**Ark2n, Arkadia (RNF111) N-terminal like PKA signaling regulator 2N, Rattus norvegicus**

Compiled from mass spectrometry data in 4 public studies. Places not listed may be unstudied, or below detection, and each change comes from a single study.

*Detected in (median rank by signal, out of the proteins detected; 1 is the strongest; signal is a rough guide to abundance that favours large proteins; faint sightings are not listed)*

  brain	rank 2600 of 3900 (1 study)
  cardiomyocytes	rank 2700 of 4000 (1 study)
  spinal cord	rank 4400 of 7100 (1 study)
  INS-1E cells	rank 6900 of 10000 (1 study)

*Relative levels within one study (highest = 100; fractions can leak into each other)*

  fractions of INS-1E cells: cytoplasm 100, whole 19, membranes 11, nucleus 5

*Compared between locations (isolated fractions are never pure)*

  Rattus norvegicus INS-1E cells; cytoplasm vs total lysate: 3.4-fold higher (n=3)